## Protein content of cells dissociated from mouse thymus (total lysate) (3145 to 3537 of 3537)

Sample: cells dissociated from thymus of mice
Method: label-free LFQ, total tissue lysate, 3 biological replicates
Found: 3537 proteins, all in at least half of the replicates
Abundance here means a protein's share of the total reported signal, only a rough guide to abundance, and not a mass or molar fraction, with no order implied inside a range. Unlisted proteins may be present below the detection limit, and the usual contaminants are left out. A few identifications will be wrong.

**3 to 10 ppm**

| Gene | Accession |
| --- | --- |
| Aasdhppt | Q9CQF6 |
| Abhd12 | Q99LR1 |
| Agpat5 | Q9D1E8 |
| Ahsa2 | Q8N9S3 |
| Alg5 | Q9DB25 |
| Angel2 | Q8K1C0 |
| Arhgap18 | Q8K0Q5 |
| Arid1a | A2BH40 |
| Arih2 | Q9Z1K6 |
| Arsa | P50428 |
| Asf1a | Q9CQE6 |
| Atf2 | P16951 |
| Atpaf1 | Q811I0 |
| Azi2 | Q9QYP6 |
| Bach1 | P97302 |
| Bag2 | Q91YN9 |
| Basp1 | Q91XV3 |
| Brat1 | Q8C3R1 |
| Brd4 | Q9ESU6 |
| Brf1 | Q8CFK2 |
| Bsdc1 | Q80Y55 |
| C1galt1 | Q9JJ06 |
| C2cd5 | Q7TPS5 |
| Cars2 | Q8BYM8 |
| Casp7 | P97864 |
| Casp9 | Q8C3Q9 |
| Ccdc134 | Q8C7V8 |
| Ccdc43 | Q9CR29 |
| Ccny | Q8BGU5 |
| Ccs | Q9WU84 |
| Cd69 | P37217 |
| Cdc26 | Q99JP4 |
| Cdc73 | Q8JZM7 |
| Cdca3 | Q99M54 |
| Cdk19/Cdk8 | Q8BWD8 |
| Cep85 | Q8BMK0 |
| Cherp | Q8CGZ0 |
| Chtop | Q9CY57 |
| Ciao3 | Q7TMW6 |
| Ckap4 | Q8BMK4 |
| Clasp1 | Q80TV8 |
| Clasp2 | Q8BRT1 |
| Clpb | Q60649 |
| Cmss1 | Q9CZT6 |
| Cnot6 | Q8K3P5 |
| Coa5 | Q99M07 |
| Coa6 | Q8BGD8 |
| Cog1 | Q9Z160 |
| Cog8 | Q9JJA2 |
| Commd10 | Q8JZY2 |
| Commd7 | Q8BG94 |
| Coq6 | Q8R1S0 |
| Cox15 | Q8BJ03 |
| Cox7a2 | P48771 |
| Cpsf1 | Q9EPU4 |
| Crebbp | P45481 |
| Cript | O70333 |
| Csnk1d | Q9DC28 |
| Ctr9 | Q62018 |
| Cytip | Q91VY6 |
| D8Ertd738e | Q8R1F0 |
| Dcaf5 | Q80T85 |
| Dctn5 | Q9QZB9 |
| Ddx24 | Q9ESV0 |
| Ddx27 | Q921N6 |
| Ddx46 | Q569Z5 |
| Dennd10 | Q9D8N2 |
| Derpc | P0CG14 |
| Dis3l | Q8C0S1 |
| Dlg3 | P70175 |
| Dnmt1 | P13864 |
| Dohh | Q99LN9 |
| Dpf2 | Q61103 |
| Dph1 | Q5NCQ5 |
| Dph7 | Q9CYU6 |
| Dpp8 | Q80YA7 |
| Drosha | Q5HZJ0 |
| DSCC1 | Q14AI0 |
| Dync1li2 | Q6PDL0 |
| Eed | Q921E6 |
| Eif2ak3 | Q9Z2B5 |
| Ell | O08856 |
| Eloa | Q8CB77 |
| Elp5 | Q99L85 |
| Eml3 | Q8VC03 |
| Eno3 | P21550 |
| Erlec1 | Q8VEH8 |
| Ess2 | O70279 |
| Fam169b | Q8CHT6 |
| Fbl | P35550 |
| Fbxo7 | Q3U7U3 |
| Fgfr1op2 | Q9CRA9 |
| Fhip2a | Q8CDM8 |
| Fli1 | P26323 |
| Fmc1 | Q9CR13 |
| Gar1 | Q9CY66 |
| Gdpd1 | Q9CRY7 |
| Gfm2 | Q8R2Q4 |
| Gga3 | Q8BMI3 |
| Ggct | Q9D7X8 |
| Ggh | Q9Z0L8 |
| Gins2 | Q9D600 |
| Git1 | Q68FF6 |
| Glcci1 | Q8K3I9 |
| Gnl1 | P36916 |
| Golga4 | Q91VW5 |
| Golph3l | Q8R088 |
| Gpaa1 | Q9WTK3 |
| Grk6 | O70293 |
| Gtf3c2 | Q8BL74 |
| Gtf3c4 | Q8BMQ2 |
| Gtf3c5 | Q8R2T8 |
| Gys1 | Q9Z1E4 |
| Hax1 | O35387 |
| Hdac6 | Q9Z2V5 |
| Heatr5b | Q8C547 |
| Heatr6 | Q6P1G0 |
| Hk2 | O08528 |
| Hmg20a | Q9DC33 |
| Hook3 | Q8BUK6 |
| Hspa13 | Q8BM72 |
| Hvcn1 | Q3U2S8 |
| Ifngr1 | P15261 |
| Igkc | P01837 |
| Ik | Q9Z1M8 |
| Inpp5k | Q8C5L6 |
| Ipcef1 | Q5DU31 |
| Itgam | P05555 |
| Itgb1bp1 | O35671 |
| Itpk1 | Q8BYN3 |
| Itpr3 | P70227 |
| Jmjd6 | Q9ERI5 |
| Kif11 | Q6P9P6 |
| Kif2a | P28740 |
| Kin | Q8K339 |
| Lactb | Q9EP89 |
| Ldb1 | P70662 |
| Leo1 | Q5XJE5 |
| Letmd1 | Q924L1 |
| Lipe | P54310 |
| Lmnb2 | P21619 |
| Mad1l1 | Q9WTX8 |
| Malt1 | Q2TBA3 |
| Map2k5 | Q9WVS7 |
| Map2k7 | Q8CE90 |
| Mcl1 | P97287 |
| Mettl1 | Q9Z120 |
| Mfn2 | Q80U63 |
| Mkrn2 | Q9ERV1 |
| Mlycd | Q99J39 |
| Mocs1 | Q5RKZ7 |
| Mphosph6 | Q9D1Q1 |
| Mrpl48 | Q8JZS9 |
| Mrps10 | Q80ZK0 |
| Mtfr1l | Q9CWE0 |
| Mtmr12 | Q80TA6 |
| Mtmr6 | Q8VE11 |
| Mtmr9 | Q9Z2D0 |
| Mycbp2 | Q7TPH6 |
| Myd88 | P22366 |
| Myh14 | Q6URW6 |
| Myo1e | E9Q634 |
| Naa16 | Q9DBB4 |
| Naa35 | Q6PHQ8 |
| Naaa | Q9D7V9 |
| Nagk | Q9QZ08 |
| Ncoa1 | P70365 |
| Ndufaf1 | Q9CWX2 |
| Ngp | O08692 |
| Nlrx1 | Q3TL44 |
| Nop56 | Q9D6Z1 |
| Npl | Q9DCJ9 |
| Nsd2 | Q8BVE8 |
| Ntpcr | Q9CQA9 |
| Nudt4/Nudt11/Nudt10 | Q8R2U6 |
| Nup107 | Q8BH74 |
| Nup214 | Q80U93 |
| Nup54 | Q8BTS4 |
| Nup58 | Q8R332 |
| Nup98 | Q6PFD9 |
| Nxn | P97346 |
| Odr4 | Q4PJX1 |
| Ogfod1 | Q3U0K8 |
| Opa3 | Q505D7 |
| Otud5 | Q3U2S4 |
| Oxnad1 | Q8VE38 |
| Pabir1 | Q9DB52 |
| Paf1 | Q8K2T8 |
| Pak1ip1 | Q9DCE5 |
| Pan3 | Q640Q5 |
| Pank3 | Q8R2W9 |
| Pbrm1 | Q8BSQ9 |
| Pcm1 | Q9R0L6 |
| Pcmtd2 | Q8BHD8 |
| Pdcd2 | P46718 |
| Peli1 | Q8C669 |
| Pelp1 | Q9DBD5 |
| Pgs1 | Q8BHF7 |
| Phactr4 | Q501J7 |
| Phf6 | Q9D4J7 |
| Pigu | Q8K358 |
| Pip5k1a | P70182 |
| Pitpnm2 | Q6ZPQ6 |
| Plscr3 | Q9JIZ9 |
| Plvap | Q91VC4 |
| Plxnd1 | Q3UH93 |
| Poldip3 | Q8BG81 |
| Ppfia2 | Q8BSS9 |
| Prcp | Q7TMR0 |
| Prmt7 | Q922X9 |
| Prp4k | Q61136 |
| Prpf3 | Q922U1 |
| Prpf40a | Q9R1C7 |
| Prpf6 | Q91YR7 |
| Prxl2b | Q9DB60 |
| Pspc1 | Q8R326 |
| Pus7l | Q8CE46 |
| Q8C5K5 | Q8C5K5 |
| Q91V76 | Q91V76 |
| Q9CR55 | Q9CR55 |
| Q9CRW3 | Q9CRW3 |
| Q9CWU4 | Q9CWU4 |
| Q9D7E4 | Q9D7E4 |
| Rabl6 | Q5U3K5 |
| Rad50 | P70388 |
| Ranbp10 | Q6VN19 |
| Rbks | Q8R1Q9 |
| Rbm28 | Q8CGC6 |
| Rbm33 | Q9CXK9 |
| Rbpj | P31266 |
| Rdh12 | Q8BYK4 |
| Retreg3 | Q9CQV4 |
| Rictor | Q6QI06 |
| Rin3 | P59729 |
| Ripor1 | Q68FE6 |
| Rnf146 | Q9CZW6 |
| Rorc | P51450 |
| Rpusd2 | Q149F1 |
| Rufy1 | Q8BIJ7 |
| Rwdd4 | Q9CPR1 |
| Rxrb/Rxra | P28704 |
| Sap18 | O55128 |
| Scaf4 | Q7TSH6 |
| Scnm1 | Q8K136 |
| Sco2 | Q8VCL2 |
| Sdr39u1 | Q5M8N4 |
| Selenos | Q9BCZ4 |
| Serpine2 | Q07235 |
| Sfxn2 | Q925N2 |
| Sgk3 | Q9ERE3 |
| Shoc2 | O88520 |
| Sigirr | Q9JLZ8 |
| Sin3a | Q60520 |
| Sla2 | Q8R4L0 |
| Slc12a6 | Q924N4 |
| Slc25a24 | Q8BMD8 |
| Slc35b2 | Q91ZN5 |
| Slc7a5 | Q9Z127 |
| Smarca4 | Q3TKT4 |
| Smarca5 | Q91ZW3 |
| Smarcd2 | Q99JR8 |
| Smg8 | Q8VE18 |
| Sphk2 | Q9JIA7 |
| Spns1 | Q8R0G7 |
| Srpk2 | O54781 |
| Stard5 | Q9EPQ7 |
| Stat4 | P42228 |
| Sumo3 | Q9Z172 |
| Tapbpl | Q8VD31 |
| Tceanc2 | Q8R2M0 |
| Tcf25 | Q8R3L2 |
| Tcof1 | O08784 |
| Tcp11l2 | Q8K1H7 |
| Tdrd3 | Q91W18 |
| Tdrp | Q8C5P7 |
| Tex264 | E9Q137 |
| Tfip11 | Q9ERA6 |
| Tgm2 | P21981 |
| Tgs1 | Q923W1 |
| Thap11 | Q9JJD0 |
| Thyn1 | Q91YJ3 |
| Tjap1 | Q9DCD5 |
| Tma7 | Q8K003 |
| Tmem214 | Q8BM55 |
| Tmem254 | P0DN89 |
| Tmx2 | Q9D710 |
| Top1 | Q04750 |
| Tor1b | Q9ER41 |
| Trappc1 | Q5NCF2 |
| Trappc2l | Q9JME7 |
| Trim12a | Q99PQ1 |
| Trim32 | Q8CH72 |
| Trir | Q9D735 |
| Trmt6 | Q8CE96 |
| Trrap | Q80YV3 |
| Tsen54 | Q8C2A2 |
| Tspan14 | Q8QZY6 |
| Ttc4 | Q8R3H9 |
| Ttr | P07309 |
| Tyw5 | A2RSX7 |
| Ube2j1 | Q9JJZ4 |
| Ubp1 | Q811S7 |
| Ugdh | O70475 |
| Uimc1 | Q5U5Q9 |
| Uprt | B1AVZ0 |
| Uqcc1 | Q9CWU6 |
| Uvrag | Q8K245 |
| Vps13a | Q5H8C4 |
| Vps35l | Q8BWQ6 |
| Vps51 | Q3UVL4 |
| Wac | Q924H7 |
| Washc2 | Q6PGL7 |
| Wdr11 | Q8K1X1 |
| Wdr45b | Q9CR39 |
| Wdr81 | Q5ND34 |
| Xab2 | Q9DCD2 |
| Xpa | Q64267 |
| Yipf3 | Q3UDR8 |
| Yipf5 | Q9EQQ2 |
| Zc3h4 | Q6ZPZ3 |
| Zfand2b | Q91X58 |
| Znf330 | Q922H9 |
| Znf638 | Q61464 |
| Zyg11b | Q3UFS0 |

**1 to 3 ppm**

| Gene | Protein id |
| --- | --- |
| Ankzf1 | Q80UU1 |
| Arrdc1 | Q99KN1 |
| Brix1 | Q9DCA5 |
| Cggbp1 | Q8BHG9 |
| Chd4 | Q6PDQ2 |
| Chek2 | Q9Z265 |
| Ctcf | Q61164 |
| Ddx18 | Q8K363 |
| Dek | Q7TNV0 |
| Dennd1a | Q8K382 |
| Dhx8 | A2A4P0 |
| Exoc5 | Q3TPX4 |
| Gtpbp4 | Q99ME9 |
| Id3 | P41133 |
| Ikzf3 | O08900 |
| Kif4 | P33174 |
| Lrrc20 | Q8CI70 |
| Map4k2 | Q61161 |
| Mecp2 | Q9Z2D6 |
| Mki67 | E9PVX6 |
| Mpo | P11247 |
| Mtnd4 | P03911 |
| Nat10 | Q8K224 |
| Ndufaf4 | Q9D1H6 |
| Ndufaf5 | A2APY7 |
| Nfatc1 | O88942 |
| Paxx | Q8K0Y7 |
| Pds5a | Q6A026 |
| Pnn | O35691 |
| Pofut2 | Q8VHI3 |
| Polr3f | Q921X6 |
| Polr3k | Q9CQZ7 |
| Prpf38b | Q80SY5 |
| Ptpn22 | P29352 |
| Pyhin1/Ifi214 | Q8BV49 |
| Ranbp2 | Q9ERU9 |
| Rasa3 | Q60790 |
| Rbm17 | Q8JZX4 |
| Rbm25 | B2RY56 |
| Rex1bd | Q9CYZ6 |
| Rptor | Q8K4Q0 |
| Selenoh | Q3UQA7 |
| Sltm | Q8CH25 |
| Smc3 | Q9CW03 |
| Smchd1 | Q6P5D8 |
| Spta1 | P08032 |
| Sptb | P15508 |
| Srrm2 | Q8BTI8 |
| Srsf5 | O35326 |
| Stag2 | O35638 |
| Tgfb1 | P04202 |
| Thrap3 | Q569Z6 |
| Tmem70 | Q921N7 |
| Top2a | Q01320 |
| Tor1aip2 | Q8BYU6 |
| Txnl4a | P83877 |
| Ubr4 | A2AN08 |
| Ubtf | P25976 |
| Wdr76 | A6PWY4 |
| Xpo6 | Q924Z6 |

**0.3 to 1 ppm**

| Gene | Protein id |
| --- | --- |
| Cox7b | P56393 |
| Ddx21 | Q9JIK5 |
| Hp1bp3 | Q3TEA8 |
| Mybbp1a | Q7TPV4 |
| Smarcc2 | Q6PDG5 |
| Srsf6 | Q3TWW8 |
| Top2b | Q64511 |

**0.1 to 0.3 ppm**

| Gene | Accession |
| --- | --- |
| Myh6 | Q02566 |
| Rai14 | Q9EP71 |